# Caenorhabditis elegans slc-25a10 Mitochondrial dicarboxylate carrier

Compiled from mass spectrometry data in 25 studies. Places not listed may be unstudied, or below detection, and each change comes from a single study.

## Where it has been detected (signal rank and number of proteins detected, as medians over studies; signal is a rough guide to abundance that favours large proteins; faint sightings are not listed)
  intestine | rank 480 of 2100 (1 study)
  whole animal | rank 850 of 5000 (3 studies, 820 to 2500)
  L4 larva | rank 840 of 3800 (2 studies, 770 to 910)
  whole body | rank 1000 of 5200 (6 studies, 770 to 1800)
  young adult | rank 990 of 4900 (3 studies, 620 to 1500)
  gravid adult | rank 920 of 3400 (1 study)
  larva | rank 1100 of 3300 (1 study)
  dauer larva | rank 1100 of 3100 (1 study)
  whole organism | rank 1300 of 4100 (6 studies, 610 to 2200)
  adult worm | rank 1300 of 2100 (1 study)

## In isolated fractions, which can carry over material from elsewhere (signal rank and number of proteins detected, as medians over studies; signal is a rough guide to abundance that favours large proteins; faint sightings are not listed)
  L4 larva, mitochondria | rank 560 of 5900 (1 study)
  whole animal, insoluble fraction | rank 590 of 3900 (1 study)

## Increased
  adult day 5 vs adult day 1, in single whole adult Caenorhabditis elegans worms: 1.7× (n=11)
  added Hsp16.2 vs no added chaperone, in insoluble fraction of lysate from non-synchronized hsp-17 deletion Caenorhabditis elegans heated at 37 °C: 1.7× (n=4)

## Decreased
  added Sip1 vs no added chaperone, in soluble fraction of lysate from non-synchronized hsp-17 deletion Caenorhabditis elegans heated at 37 °C: 5.3× (n=4)
  day 15 vs day 1 of adulthood, wild type, in whole adult C. elegans worms: 1.6× (n=4)
  200 µg/mL silica nanoparticles vs water mock control, in whole 4-day-old adult Caenorhabditis elegans EG1285 unc-47p::GFP GABAergic reporter worms: 1.8× (n=6)

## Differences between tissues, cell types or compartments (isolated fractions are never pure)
  gonad vs intestine, single-worm tissue, in Caenorhabditis elegans: quantified only in intestine, 1 worm (n=6)
  gonad vs intestine, tissue pooled from five worms, in Caenorhabditis elegans: 150× lower (n=4)
  gonad vs intestine, in Caenorhabditis elegans: quantified only in intestine (n=3)